# MRPL8 (Mitochondrial 54S ribosomal protein YmL8) in Candida albicans

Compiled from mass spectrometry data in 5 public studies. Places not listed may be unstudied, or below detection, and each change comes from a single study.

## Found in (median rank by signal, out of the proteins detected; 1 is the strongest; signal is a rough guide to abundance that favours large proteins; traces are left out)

cultured cells	#1200 of 3600 (3 studies, 900 to 1500)
bone marrow-derived macrophages (Mus musculus with Candida albicans)	#3500 of 9300 (1 study)

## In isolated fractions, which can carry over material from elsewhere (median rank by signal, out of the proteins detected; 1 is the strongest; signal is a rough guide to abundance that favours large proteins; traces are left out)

cultured cells, mitochondria	#510 of 2000 (1 study)

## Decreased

Lee medium vs YNB minimal medium [Candida albicans SC5314 cells]: 1.9-fold (n=4)